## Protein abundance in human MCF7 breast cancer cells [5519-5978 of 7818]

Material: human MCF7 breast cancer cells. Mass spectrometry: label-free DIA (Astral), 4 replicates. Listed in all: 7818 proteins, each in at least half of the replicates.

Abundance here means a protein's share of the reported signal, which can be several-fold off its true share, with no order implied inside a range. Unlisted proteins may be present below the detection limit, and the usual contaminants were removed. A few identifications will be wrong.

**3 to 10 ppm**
gene	accession	name
ABCC4	O15439	ATP-binding cassette sub-family C member 4
ABCD1	P33897	ATP-binding cassette sub-family D member 1
ABL1	P00519	Tyrosine-protein kinase ABL1
ACTG2/ACTA2	P63267	Actin, gamma-enteric smooth muscle
ACTMAP	Q5BKX5	Actin maturation protease
ACTR5	Q9H9F9	Actin-related protein 5
ADCK1	Q86TW2	AarF domain-containing protein kinase 1
ADCK5	Q3MIX3	Uncharacterized aarF domain-containing protein kinase 5
ADGRE5	P48960	Adhesion G protein-coupled receptor E5
ADGRG1	Q9Y653	Adhesion G-protein coupled receptor G1
ADGRG6	Q86SQ4	Adhesion G-protein coupled receptor G6
AGA	P20933	N(4)-(beta-N-acetylglucosaminyl)-L-asparaginase
AGAP1	Q9UPQ3	Arf-GAP with GTPase, ANK repeat and PH domain-containing protein 1
AGO1	Q9UL18	Protein argonaute-1
AKAP11	Q9UKA4	A-kinase anchor protein 11
ALDH1A3	P47895	Retinaldehyde dehydrogenase 3
ALG11	Q2TAA5	GDP-Man:Man(3)GlcNAc(2)-PP-Dol alpha-1,2-mannosyltransferase
ALG3	Q92685	Dol-P-Man:Man(5)GlcNAc(2)-PP-Dol alpha-1,3-mannosyltransferase
ANKRD16	Q6P6B7	Ankyrin repeat domain-containing protein 16
ANKRD40	Q6AI12	Ankyrin repeat domain-containing protein 40
ANO6	Q4KMQ2	Anoctamin-6
ANTKMT	Q9BQD7	Adenine nucleotide translocase lysine N-methyltransferase
AP1S3	Q96PC3	AP-1 complex subunit sigma-3
APAF1	O14727	Apoptotic protease-activating factor 1
APBB2	Q92870	Amyloid beta precursor protein binding family B member 2
APTX	Q7Z2E3	Aprataxin
ARHGAP18	Q8N392	Rho GTPase-activating protein 18
ARHGAP27	Q6ZUM4	Rho GTPase-activating protein 27
ARHGEF10	O15013	Rho guanine nucleotide exchange factor 10
ARHGEF11	O15085	Rho guanine nucleotide exchange factor 11
ARID1B	Q8NFD5	AT-rich interactive domain-containing protein 1B
ARIH2	O95376	E3 ubiquitin-protein ligase ARIH2
ARL13B	Q3SXY8	ADP-ribosylation factor-like protein 13B
ARPIN	Q7Z6K5	Arpin
ARV1	Q9H2C2	Protein ARV1
ARVCF	O00192	Splicing regulator ARVCF
ASB6	Q9NWX5	Ankyrin repeat and SOCS box protein 6
ASRGL1	Q7L266	Isoaspartyl peptidase/L-asparaginase
ATM	Q13315	Serine-protein kinase ATM
ATP11C	Q8NB49	Phospholipid-transporting ATPase IG
ATP2B4	P23634	Plasma membrane calcium-transporting ATPase 4
ATP6V0D2	Q8N8Y2	V-type proton ATPase subunit d 2
ATR	Q13535	Serine/threonine-protein kinase ATR
AUH	Q13825	Methylglutaconyl-CoA hydratase, mitochondrial
AURKB	Q96GD4	Aurora kinase B
B3GNT2	Q9NY97	N-acetyllactosaminide beta-1,3-N-acetylglucosaminyltransferase 2
B4GALT3	O60512	Beta-1,4-galactosyltransferase 3
BAG4	O95429	BAG family molecular chaperone regulator 4
BAP1	Q92560	Ubiquitin carboxyl-terminal hydrolase BAP1
BLOC1S2	Q6QNY1	Biogenesis of lysosome-related organelles complex 1 subunit 2
BLTP3A	Q6BDS2	Bridge-like lipid transfer protein family member 3A
BMP7	P18075	Bone morphogenetic protein 7
BMPR2	Q13873	Bone morphogenetic protein receptor type-2
BNIP2	Q12982	BCL2/adenovirus E1B 19 kDa protein-interacting protein 2
BNIP3L	O60238	BCL2/adenovirus E1B 19 kDa protein-interacting protein 3-like
BORCS5	Q969J3	BLOC-1-related complex subunit 5
BRCA1	P38398	Breast cancer type 1 susceptibility protein
BRMS1L	Q5PSV4	Breast cancer metastasis-suppressor 1-like protein
BRWD1	Q9NSI6	Bromodomain and WD repeat-containing protein 1
BUB1B	O60566	Mitotic checkpoint serine/threonine-protein kinase BUB1 beta
C17orf75	Q9HAS0	Protein Njmu-R1
C19orf47	Q8N9M1	Uncharacterized protein C19orf47
C2CD2L	O14523	Phospholipid transfer protein C2CD2L
CAAP1	Q9H8G2	Caspase activity and apoptosis inhibitor 1
CABIN1	Q9Y6J0	Calcineurin-binding protein cabin-1
CASP9	P55211	Caspase-9
CCDC174	Q6PII3	Coiled-coil domain-containing protein 174
CCDC186	Q7Z3E2	Coiled-coil domain-containing protein 186
CCDC97	Q96F63	Coiled-coil domain-containing protein 97
CCNA2	P20248	Cyclin-A2
CCND3	P30281	G1/S-specific cyclin-D3
CCNDBP1	O95273	Cyclin-D1-binding protein 1
CCNT2	O60583	Cyclin-T2
CCP110	O43303	Centriolar coiled-coil protein of 110 kDa
CD99	P14209	CD99 antigen
CDC42BPA	Q5VT25	Serine/threonine-protein kinase MRCK alpha
CDK5RAP1	Q96SZ6	Mitochondrial tRNA methylthiotransferase CDK5RAP1
CDR2L	Q86X02	Cerebellar degeneration-related protein 2-like
CEACAM5	P06731	Cell adhesion molecule CEACAM5
CEMIP2	Q9UHN6	Cell surface hyaluronidase CEMIP2
CENPF	P49454	Centromere protein F
CENPH	Q9H3R5	Centromere protein H
CENPU	Q71F23	Centromere protein U
CEP85	Q6P2H3	Centrosomal protein of 85 kDa
CHCHD1	Q96BP2	Small ribosomal subunit protein mS37
CHCHD5	Q9BSY4	Coiled-coil-helix-coiled-coil-helix domain-containing protein 5
CLCN3	P51790	H(+)/Cl(-) exchange transporter 3
CLDND1	Q9NY35	Claudin domain-containing protein 1
CLK4	Q9HAZ1	Dual specificity protein kinase CLK4
CLN5	O75503	Bis(monoacylglycero)phosphate synthase CLN5
CMIP	Q8IY22	C-Maf-inducing protein
CMTR2	Q8IYT2	Cap-specific mRNA (nucleoside-2'-O-)-methyltransferase 2
CNOT6	Q9ULM6	CCR4-NOT transcription complex subunit 6
COL12A1	Q99715	Collagen alpha-1(XII) chain
COMTD1	Q86VU5	Catechol O-methyltransferase domain-containing protein 1
COQ8A	Q8NI60	Atypical kinase COQ8A, mitochondrial
COX17	Q14061	Cytochrome c oxidase copper chaperone
CPNE2	Q96FN4	Copine-2
CRAT	P43155	Carnitine O-acetyltransferase
CT83	Q5H943	Kita-kyushu lung cancer antigen 1
CTNNBIP1	Q9NSA3	Beta-catenin-interacting protein 1
CXXC1	Q9P0U4	CXXC-type zinc finger protein 1
CXXC5	Q7LFL8	CXXC-type zinc finger protein 5
CYB5R4	Q7L1T6	Cytochrome b5 reductase 4
CYRIA	Q9H0Q0	CYFIP-related Rac1 interactor A
DAB2	P98082	Disabled homolog 2
DAPK3	O43293	Death-associated protein kinase 3
DCAF15	Q66K64	DDB1- and CUL4-associated factor 15
DCAF4	Q8WV16	DDB1- and CUL4-associated factor 4
DCAF5	Q96JK2	DDB1- and CUL4-associated factor 5
DCAF6	Q58WW2	DDB1- and CUL4-associated factor 6
DCP1B	Q8IZD4	mRNA-decapping enzyme 1B
DGCR8	Q8WYQ5	Microprocessor complex subunit DGCR8
DGKA	P23743	Diacylglycerol kinase alpha
DHX34	Q14147	Probable ATP-dependent RNA helicase DHX34
DIS3L2	Q8IYB7	DIS3-like exonuclease 2
DNAJC16	Q9Y2G8	DnaJ homolog subfamily C member 16
DOCK11	Q5JSL3	Dedicator of cytokinesis protein 11
DOCK5	Q9H7D0	Dedicator of cytokinesis protein 5
DPY19L3	Q6ZPD9	Protein C-mannosyl-transferase DPY19L3
DTD2	Q96FN9	D-aminoacyl-tRNA deacylase 2
DTNA	Q9Y4J8	Dystrobrevin alpha
DUS3L	Q96G46	tRNA-dihydrouridine(47) synthase [NAD(P)(+)]-like
DYM	Q7RTS9	Dymeclin
DYNC2H1	Q8NCM8	Cytoplasmic dynein 2 heavy chain 1
EEF1AKMT2	Q5JPI9	EEF1A lysine methyltransferase 2
EFNA1	P20827	Ephrin-A1
EFR3A	Q14156	Protein EFR3 homolog A
EHD2	Q9NZN4	EH domain-containing protein 2
ELL	P55199	RNA polymerase II elongation factor ELL
ELMO2	Q96JJ3	Engulfment and cell motility protein 2
EMB	Q6PCB8	Embigin
ENOSF1	Q7L5Y1	Mitochondrial enolase superfamily member 1
ENTPD6	O75354	Ectonucleoside triphosphate diphosphohydrolase 6
ERBB2	P04626	Receptor tyrosine-protein kinase erbB-2
ESPN	B1AK53	Espin
EVI5L	Q96CN4	EVI5-like protein
EZH2	Q15910	Histone-lysine N-methyltransferase EZH2
FADS3	Q9Y5Q0	Fatty acid desaturase 3
FAM110A	Q9BQ89	Protein FAM110A
FAM120C	Q9NX05	Constitutive coactivator of PPAR-gamma-like protein 2
FAM50B	Q9Y247	Protein FAM50B
FBLIM1	Q8WUP2	Filamin-binding LIM protein 1
FBXL19	Q6PCT2	F-box/LRR-repeat protein 19
FBXL3	Q9UKT7	F-box/LRR-repeat protein 3
FBXL6	Q8N531	F-box/LRR-repeat protein 6
FBXL8	Q96CD0	F-box/LRR-repeat protein 8
FBXO3	Q9UK99	F-box only protein 3
FCHSD2	O94868	F-BAR and double SH3 domains protein 2
FGD4	Q96M96	FYVE, RhoGEF and PH domain-containing protein 4
FHL2	Q14192	Four and a half LIM domains protein 2
FIGNL1	Q6PIW4	Fidgetin-like protein 1
FLVCR2	Q9UPI3	Choline/ethanolamine transporter FLVCR2
FLYWCH1	Q4VC44	FLYWCH-type zinc finger-containing protein 1
FMN1	Q68DA7	Formin-1
FNDC3A	Q9Y2H6	Fibronectin type-III domain-containing protein 3A
FNDC3B	Q53EP0	Fibronectin type III domain-containing protein 3B
FNTA	P49354	Protein farnesyltransferase/geranylgeranyltransferase type-1 subunit alpha
FOCAD	Q5VW36	Focadhesin
FOSL2	P15408	Fos-related antigen 2
FOXJ3	Q9UPW0	Forkhead box protein J3
FSAF1	Q8NDD1	40S small subunit processome assembly factor 1
FZD6	O60353	Frizzled-6
GALNT1	Q10472	Polypeptide N-acetylgalactosaminyltransferase 1
GMEB1	Q9Y692	Glucocorticoid modulatory element-binding protein 1
GMPR	P36959	GMP reductase 1
GNPAT	O15228	Dihydroxyacetone phosphate acyltransferase
GPAT4	Q86UL3	Glycerol-3-phosphate acyltransferase 4
GPATCH1	Q9BRR8	G patch domain-containing protein 1
GPATCH11	Q8N954	G patch domain-containing protein 11
GPATCH2	Q9NW75	G patch domain-containing protein 2
GPX8	Q8TED1	Probable glutathione peroxidase 8
GSTCD	Q8NEC7	Glutathione S-transferase C-terminal domain-containing protein
HACL1	Q9UJ83	2-hydroxyacyl-CoA lyase 1
HAUS5	O94927	HAUS augmin-like complex subunit 5
HEATR5A	Q86XA9	HEAT repeat-containing protein 5A
HECTD4	Q9Y4D8	Probable E3 ubiquitin-protein ligase HECTD4
HELLS	Q9NRZ9	Lymphoid-specific helicase
HEMK2	Q9Y5N5	Methyltransferase HEMK2
HMMR	O75330	Hyaluronan mediated motility receptor
HMOX1	P09601	Heme oxygenase 1
HSD17B7	P56937	3-keto-steroid reductase/17-beta-hydroxysteroid dehydrogenase 7
HUS1	O60921	Checkpoint protein HUS1
IFIT5	Q13325	Interferon-induced protein with tetratricopeptide repeats 5
IMPA2	O14732	Inositol monophosphatase 2
INO80	Q9ULG1	Chromatin-remodeling ATPase INO80
IP6K1	Q92551	Inositol hexakisphosphate kinase 1
IQSEC1	Q6DN90	IQ motif and SEC7 domain-containing protein 1
IRAK4	Q9NWZ3	Interleukin-1 receptor-associated kinase 4
IREB2	P48200	Iron-responsive element-binding protein 2
IRF5	Q13568	Interferon regulatory factor 5
ITFG1	Q8TB96	T-cell immunomodulatory protein
ITGA6	P23229	Integrin alpha-6
KATNA1	O75449	Katanin p60 ATPase-containing subunit A1
KBTBD2	Q8IY47	Kelch repeat and BTB domain-containing protein 2
KBTBD6/KBTBD7	Q86V97	Kelch repeat and BTB domain-containing protein 6
KBTBD7	Q8WVZ9	Kelch repeat and BTB domain-containing protein 7
KCTD5	Q9NXV2	BTB/POZ domain-containing protein KCTD5
KDM1B	Q8NB78	Lysine-specific histone demethylase 2
KDM2B	Q8NHM5	Lysine-specific demethylase 2B
KDM3A	Q9Y4C1	Lysine-specific demethylase 3A
KDM5B	Q9UGL1	Lysine-specific demethylase 5B
KIAA0319L	Q8IZA0	Dyslexia-associated protein KIAA0319-like protein
KIAA1191	Q96A73	Putative monooxygenase p33MONOX
KIF13A	Q9H1H9	Kinesin-like protein KIF13A
KIF14	Q15058	Kinesin-like protein KIF14
KIF5C	O60282	Kinesin heavy chain isoform 5C
KLC3	Q6P597	Kinesin light chain 3
KLHL36	Q8N4N3	Kelch-like protein 36
KMT2B	Q9UMN6	Histone-lysine N-methyltransferase 2B
L3MBTL2	Q969R5	Lethal(3)malignant brain tumor-like protein 2
LAMA5	O15230	Laminin subunit alpha-5
LATS1	O95835	Serine/threonine-protein kinase LATS1
LCMT2	O60294	tRNA wybutosine-synthesizing protein 4
LDLR	P01130	Low-density lipoprotein receptor
LDLRAP1	Q5SW96	Low density lipoprotein receptor adapter protein 1
LENG9	Q96B70	Leukocyte receptor cluster member 9
LIMD1	Q9UGP4	LIM domain-containing protein 1
LIN9	Q5TKA1	Protein lin-9 homolog
LIPA	P38571	Lysosomal acid lipase/cholesteryl ester hydrolase
LMTK2	Q8IWU2	Serine/threonine-protein kinase LMTK2
LONP2	Q86WA8	Lon protease homolog 2, peroxisomal
LONRF2	Q1L5Z9	LON peptidase N-terminal domain and RING finger protein 2
LRCH3	Q96II8	DISP complex protein LRCH3
LRCH4	O75427	Leucine-rich repeat and calponin homology domain-containing protein 4
LRP10	Q7Z4F1	Low-density lipoprotein receptor-related protein 10
MAGI1	Q96QZ7	Membrane-associated guanylate kinase, WW and PDZ domain-containing protein 1
MALSU1	Q96EH3	Mitochondrial assembly of ribosomal large subunit protein 1
MAN2A2	P49641	Alpha-mannosidase 2x
MANBA	O00462	Beta-mannosidase
MAP4K2	Q12851	Mitogen-activated protein kinase kinase kinase kinase 2
MBIP	Q9NS73	MAP3K12-binding inhibitory protein 1
MED25	Q71SY5	Mediator of RNA polymerase II transcription subunit 25
MFSD3	Q96ES6	Major facilitator superfamily domain-containing protein 3
MGAT4B	Q9UQ53	Alpha-1,3-mannosyl-glycoprotein 4-beta-N-acetylglucosaminyltransferase B
MGAT5	Q09328	Alpha-1,6-mannosylglycoprotein 6-beta-N-acetylglucosaminyltransferase A
MIB1	Q86YT6	E3 ubiquitin-protein ligase MIB1
MICB	Q29980	MHC class I polypeptide-related sequence B
MKLN1	Q9UL63	Muskelin
MLKL	Q8NB16	Mixed lineage kinase domain-like protein
MMS22L	Q6ZRQ5	Protein MMS22-like
MOB3A	Q96BX8	MOB kinase activator 3A
MOCOS	Q96EN8	Molybdenum cofactor sulfurase
MPV17	P39210	Mitochondrial inner membrane protein Mpv17
MRM2	Q9UI43	rRNA methyltransferase 2, mitochondrial
MTCL1	Q9Y4B5	Microtubule cross-linking factor 1
MTFR1L	Q9H019	Mitochondrial fission regulator 1-like
MTHFSD	Q2M296	Methenyltetrahydrofolate synthase domain-containing protein
MTM1	Q13496	Myotubularin
MTMR2	Q13614	Phosphatidylinositol-3,5-bisphosphate 3-phosphatase MTMR2
MTMR3	Q13615	Phosphatidylinositol-3,5-bisphosphate 3-phosphatase MTMR3
MTMR6	Q9Y217	Phosphatidylinositol-3,5-bisphosphate 3-phosphatase MTMR6
MTSS2	Q765P7	Protein MTSS 2
MTUS1	Q9ULD2	Microtubule-associated tumor suppressor 1
MYCBP	Q99417	c-Myc-binding protein
NAA16	Q6N069	N-alpha-acetyltransferase 16, NatA auxiliary subunit
NAA38	Q9BRA0	N-alpha-acetyltransferase 38, NatC auxiliary subunit
NAA40	Q86UY6	N-alpha-acetyltransferase 40
NABP2	Q9BQ15	SOSS complex subunit B1
NBEA	Q8NFP9	Neurobeachin
NBEAL1	Q6ZS30	Neurobeachin-like protein 1
NCAPH2	Q6IBW4	Condensin-2 complex subunit H2
NDRG2	Q9UN36	Protein NDRG2
NDUFAF3	Q9BU61	NADH dehydrogenase [ubiquinone] 1 alpha subcomplex assembly factor 3
NEK7	Q8TDX7	Serine/threonine-protein kinase Nek7
NFAT5	O94916	Nuclear factor of activated T-cells 5
NFRKB	Q6P4R8	Nuclear factor related to kappa-B-binding protein
NFXL1	Q6ZNB6	NF-X1-type zinc finger protein NFXL1
NHLRC3	Q5JS37	NHL repeat-containing protein 3
NIT1	Q86X76	Deaminated glutathione amidase
NKIRAS2	Q9NYR9	NF-kappa-B inhibitor-interacting Ras-like protein 2
NME6	O75414	Nucleoside diphosphate kinase 6
NOL12	Q9UGY1	Nucleolar protein 12
NSMCE1	Q8WV22	Non-structural maintenance of chromosomes element 1 homolog
NSMCE4A	Q9NXX6	Non-structural maintenance of chromosomes element 4 homolog A
NUDT16	Q96DE0	U8 snoRNA-decapping enzyme
NUFIP1	Q9UHK0	FMR1-interacting protein NUFIP1
OBSL1	O75147	Obscurin-like protein 1
OPLAH	O14841	5-oxoprolinase
PAAT	Q9H8K7	ATPase PAAT
PAGR1	Q9BTK6	PAXIP1-associated glutamate-rich protein 1
PAN3	Q58A45	PAN2-PAN3 deadenylation complex subunit PAN3
PARS2	Q7L3T8	Probable proline--tRNA ligase, mitochondrial
PASK	Q96RG2	PAS domain-containing serine/threonine-protein kinase
PATZ1	Q9HBE1	POZ-, AT hook-, and zinc finger-containing protein 1
PCGF6	Q9BYE7	Polycomb group RING finger protein 6
PDCD2	Q16342	Programmed cell death protein 2
PECR	Q9BY49	Peroxisomal trans-2-enoyl-CoA reductase
PEX11A	O75192	Peroxisomal membrane protein 11A
PEX13	Q92968	Peroxisomal membrane protein PEX13
PGAP6	Q9HCN3	Post-GPI attachment to proteins factor 6
PHKA2	P46019	Phosphorylase b kinase regulatory subunit alpha, liver isoform
PHYKPL	Q8IUZ5	5-phosphohydroxy-L-lysine phospho-lyase
PI4K2B	Q8TCG2	Phosphatidylinositol 4-kinase type 2-beta
PIAS3	Q9Y6X2	E3 SUMO-protein ligase PIAS3
PIGG	Q5H8A4	GPI ethanolamine phosphate transferase 2, catalytic subunit
PIGO	Q8TEQ8	GPI ethanolamine phosphate transferase 3, catalytic subunit
PIKFYVE	Q9Y2I7	1-phosphatidylinositol 3-phosphate 5-kinase
PIP4K2B	P78356	Phosphatidylinositol 5-phosphate 4-kinase type-2 beta
PKP4	Q99569	Plakophilin-4
PLCG2	P16885	1-phosphatidylinositol 4,5-bisphosphate phosphodiesterase gamma-2
PLEKHG3	A1L390	Pleckstrin homology domain-containing family G member 3
PM20D2	Q8IYS1	Xaa-Arg dipeptidase
PMF1	Q6P1K2	Polyamine-modulated factor 1
POFUT2	Q9Y2G5	GDP-fucose protein O-fucosyltransferase 2
POLM	Q9NP87	DNA-directed DNA/RNA polymerase mu
POLR2D	O15514	DNA-directed RNA polymerase II subunit RPB4
POLR3D	P05423	DNA-directed RNA polymerase III subunit RPC4
POLR3GL	Q9BT43	DNA-directed RNA polymerase III subunit RPC7-like
POMT2	Q9UKY4	Protein O-mannosyl-transferase 2
POP5	Q969H6	Ribonuclease P/MRP protein subunit POP5
PPIP5K2	O43314	Inositol hexakisphosphate and diphosphoinositol-pentakisphosphate kinase 2
PPM1D	O15297	Protein phosphatase 1D
PPM1L	Q5SGD2	Protein phosphatase 1L
PPP4R3B	Q5MIZ7	Serine/threonine-protein phosphatase 4 regulatory subunit 3B
PRELID3B	Q9Y3B1	PRELI domain containing protein 3B
PRTFDC1	Q9NRG1	Phosphoribosyltransferase domain-containing protein 1
PTAR1	Q7Z6K3	Protein prenyltransferase alpha subunit repeat-containing protein 1
PTDSS2	Q9BVG9	Phosphatidylserine synthase 2
PTPMT1	Q8WUK0	Phosphatidylglycerophosphatase and protein-tyrosine phosphatase 1
PTPN13	Q12923	Tyrosine-protein phosphatase non-receptor type 13
PXDN	Q92626	Peroxidasin homolog
QSOX1	O00391	Sulfhydryl oxidase 1
RAB15	P59190	Ras-related protein Rab-15
RAB17	Q9H0T7	Ras-related protein Rab-17
RAB3A	P20336	Ras-related protein Rab-3A
RAD1	O60671	Cell cycle checkpoint protein RAD1
RAD9A	Q99638	Cell cycle checkpoint control protein RAD9A
RAP1GAP	P47736	Rap1 GTPase-activating protein 1
RAPGEF6	Q8TEU7	Rap guanine nucleotide exchange factor 6
RARA	P10276	Retinoic acid receptor alpha
RBM7	Q9Y580	RNA-binding protein 7
RERE	Q9P2R6	Arginine-glutamic acid dipeptide repeats protein
RHOF	Q9HBH0	Rho-related GTP-binding protein RhoF
RHPN1	Q8TCX5	Rhophilin-1
RIN1	Q13671	Ras and Rab interactor 1
RIOK2	Q9BVS4	Serine/threonine-protein kinase RIO2
RLIG1	Q8N999	RNA ligase 1
RNF13	O43567	E3 ubiquitin-protein ligase RNF13
RNF223	E7ERA6	RING finger protein 223
RNPC3	Q96LT9	RNA-binding region-containing protein 3
RPP25	Q9BUL9	Ribonuclease P protein subunit p25
RREB1	Q92766	Ras-responsive element-binding protein 1
RTCA	O00442	RNA 3'-terminal phosphate cyclase
SAP30L	Q9HAJ7	Histone deacetylase complex subunit SAP30L
SBNO2	Q9Y2G9	Protein strawberry notch homolog 2
SCAP	Q12770	Sterol regulatory element-binding protein cleavage-activating protein
SCYL3	Q8IZE3	Protein-associating with the carboxyl-terminal domain of ezrin
SDHAF1	A6NFY7	Succinate dehydrogenase assembly factor 1, mitochondrial
SDHAF2	Q9NX18	Succinate dehydrogenase assembly factor 2, mitochondrial
SELENOO	Q9BVL4	Protein adenylyltransferase SelO, mitochondrial
SERF1A	O75920	Small EDRK-rich factor 1
SERPINB9	P50453	Serpin B9
SETMAR	Q53H47	Histone-lysine N-methyltransferase SETMAR
SGMS1	Q86VZ5	Phosphatidylcholine:ceramide cholinephosphotransferase 1
SH2B1	Q9NRF2	SH2B adapter protein 1
SH2D4A	Q9H788	SH2 domain-containing protein 4A
SH3BP4	Q9P0V3	SH3 domain-binding protein 4
SH3BP5L	Q7L8J4	SH3 domain-binding protein 5-like
SHANK2	Q9UPX8	SH3 and multiple ankyrin repeat domains protein 2
SHCBP1	Q8NEM2	SHC SH2 domain-binding protein 1
SIVA1	O15304	Apoptosis regulatory protein Siva
SLC1A4	P43007	Neutral amino acid transporter A
SLC25A21	Q9BQT8	Mitochondrial 2-oxodicarboxylate carrier
SLC25A33	Q9BSK2	Solute carrier family 25 member 33
SLC30A6	Q6NXT4	Zinc transporter 6
SLC35B1	P78383	Solute carrier family 35 member B1
SLC35F2	Q8IXU6	Solute carrier family 35 member F2
SMDT1	Q9H4I9	Essential MCU regulator, mitochondrial
SMG7	Q92540	Nonsense-mediated mRNA decay factor SMG7
SMIM7	Q9BQ49	Small integral membrane protein 7
SMPDL3B	Q92485	Acid sphingomyelinase-like phosphodiesterase 3b
SNAPC3	Q92966	snRNA-activating protein complex subunit 3
SOX2	P48431	Transcription factor SOX-2
SP100	P23497	Nuclear autoantigen Sp-100
SPDL1	Q96EA4	Protein Spindly
SPICE1	Q8N0Z3	Spindle and centriole-associated protein 1
SPINDOC	Q9BUA3	Spindlin interactor and repressor of chromatin-binding protein
SPPL2A	Q8TCT8	Signal peptide peptidase-like 2A
SS18L1	O75177	Calcium-responsive transactivator
STAT5B	P51692	Signal transducer and activator of transcription 5B
STK32C	Q86UX6	Serine/threonine-protein kinase 32C
STK38L	Q9Y2H1	Serine/threonine-protein kinase 38-like
STRADA	Q7RTN6	STE20-related kinase adapter protein alpha
STXBP5	Q5T5C0	Syntaxin-binding protein 5
SYK	P43405	Tyrosine-protein kinase SYK
SYNJ1	O43426	Synaptojanin-1
SYT1	P21579	Synaptotagmin-1
TADA3	O75528	Transcriptional adapter 3
TASP1	Q9H6P5	Threonine aspartase 1
TAX1BP1	Q86VP1	Tax1-binding protein 1
TBC1D1	Q86TI0	TBC1 domain family member 1
TBC1D22A	Q8WUA7	TBC1 domain family member 22A
TBC1D4	O60343	TBC1 domain family member 4
TCF20	Q9UGU0	Transcription factor 20
TCP11L1	Q9NUJ3	T-complex protein 11-like protein 1
TEAD1	P28347	Transcriptional enhancer factor TEF-1
TEFM	Q96QE5	Transcription elongation factor, mitochondrial
TGFB1	P01137	Transforming growth factor beta-1 proprotein
TGFBRAP1	Q8WUH2	Transforming growth factor-beta receptor-associated protein 1
TGS1	Q96RS0	Trimethylguanosine synthase
THEM4	Q5T1C6	Acyl-coenzyme A thioesterase THEM4
TMCO6	Q96DC7	Transmembrane and coiled-coil domain-containing protein 6
TMEM120B	A0PK00	Transmembrane protein 120B
TMEM131	Q92545	Transmembrane protein 131
TMEM184C	Q9NVA4	Transmembrane protein 184C
TMEM50A	O95807	Transmembrane protein 50A
TMEM59	Q9BXS4	Transmembrane protein 59
TMPPE	Q6ZT21	Transmembrane protein with metallophosphoesterase domain
TNFRSF12A	Q9NP84	Tumor necrosis factor receptor superfamily member 12A
TNIP1	Q15025	TNFAIP3-interacting protein 1
TOMM5	Q8N4H5	Mitochondrial import receptor subunit TOM5 homolog
TP53BP2	Q13625	Apoptosis-stimulating of p53 protein 2
TRAPPC10	P48553	Trafficking protein particle complex subunit 10
TRAPPC14	Q8WVR3	Trafficking protein particle complex subunit 14
TREX1	Q9NSU2	Three-prime repair exonuclease 1
TRMT12	Q53H54	tRNA wybutosine-synthesizing protein 2 homolog
TSC1	Q92574	Hamartin
TTC5	Q8N0Z6	Tetratricopeptide repeat protein 5
TTL	Q8NG68	Tubulin--tyrosine ligase
TUBGCP4	Q9UGJ1	Gamma-tubulin complex component 4
TUT1	Q9H6E5	Speckle targeted PIP5K1A-regulated poly(A) polymerase
TYW1	Q9NV66	S-adenosyl-L-methionine-dependent tRNA 4-demethylwyosine synthase TYW1
UBE2B	P63146	Ubiquitin-conjugating enzyme E2 B
UBIAD1	Q9Y5Z9	UbiA prenyltransferase domain-containing protein 1
UBP1	Q9NZI7	Upstream-binding protein 1
URGCP	Q8TCY9	Up-regulator of cell proliferation
USP1	O94782	Ubiquitin carboxyl-terminal hydrolase 1
USP4	Q13107	Ubiquitin carboxyl-terminal hydrolase 4
USP54	Q70EL1	Ubiquitin carboxyl-terminal hydrolase 54
USP6NL	Q92738	USP6 N-terminal-like protein
VAMP2	P63027	Vesicle-associated membrane protein 2
VHL	P40337	von Hippel-Lindau disease tumor suppressor
VPS8	Q8N3P4	Vacuolar protein sorting-associated protein 8 homolog
VRK2	Q86Y07	Serine/threonine-protein kinase VRK2
WASF1	Q92558	Actin-binding protein WASF1
WASHC2A	Q641Q2	WASH complex subunit 2A
WDFY3	Q8IZQ1	WD repeat and FYVE domain-containing protein 3
WDR41	Q9HAD4	WD repeat-containing protein 41
WDR45	Q9Y484	WD repeat domain phosphoinositide-interacting protein 4
WDR54	Q9H977	WD repeat-containing protein 54
WRAP53	Q9BUR4	Telomerase Cajal body protein 1
WWP2	O00308	NEDD4-like E3 ubiquitin-protein ligase WWP2
YBEY	P58557	Endoribonuclease YbeY
YY2	O15391	Transcription factor YY2
ZBTB2	Q8N680	Zinc finger and BTB domain-containing protein 2
ZC3H8	Q8N5P1	Zinc finger CCCH domain-containing protein 8
ZC3HAV1L	Q96H79	Zinc finger CCCH-type antiviral protein 1-like
ZCCHC10	Q8TBK6	Zinc finger CCHC domain-containing protein 10
ZFAND2B	Q8WV99	AN1-type zinc finger protein 2B
ZFP36L2	P47974	mRNA decay activator protein ZFP36L2
ZFTRAF1	P0DTL6	Zinc finger TRAF-type-containing protein 1
ZFYVE27	Q5T4F4	Protrudin
ZNF143	P52747	Zinc finger protein 143
ZNF318	Q5VUA4	Zinc finger protein 318
ZNF511	Q8NB15	Zinc finger protein 511
ZNF512	Q96ME7	Zinc finger protein 512
ZNF668	Q96K58	Zinc finger protein 668
ZNHIT2	Q9UHR6	Zinc finger HIT domain-containing protein 2
ZSWIM8	A7E2V4	Zinc finger SWIM domain-containing protein 8